**Sulfatase domain-containing protein (ARSA) in Cavia porcellus [H0VA23]**

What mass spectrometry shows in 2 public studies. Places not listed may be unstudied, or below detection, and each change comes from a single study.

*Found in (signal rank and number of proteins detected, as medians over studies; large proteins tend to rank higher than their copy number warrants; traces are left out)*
retina: #2100 of 6600 (1 study)
choroid: #2700 of 6700 (1 study)
sclera: #3000 of 6100 (1 study)

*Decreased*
aortic constriction plus isoproterenol heart failure vs sham control [left ventricle free wall of guinea pig hearts]: 1.4x (n=4)